**COG6 Conserved oligomeric Golgi complex subunit 6, Gallus gallus**

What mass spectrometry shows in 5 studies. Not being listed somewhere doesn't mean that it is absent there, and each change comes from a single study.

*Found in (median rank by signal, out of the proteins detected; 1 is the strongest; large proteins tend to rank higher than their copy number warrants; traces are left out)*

- embryonic fibroblasts [#1300 of 2300 (1 study)]
- brain [#2500 of 6300 (1 study)]
- DT40 cells [#2500 of 6100 (1 study)]
- chondrogenic micromass culture [#2800 of 5900 (1 study)]
- midbrain [#3700 of 5800 (1 study)]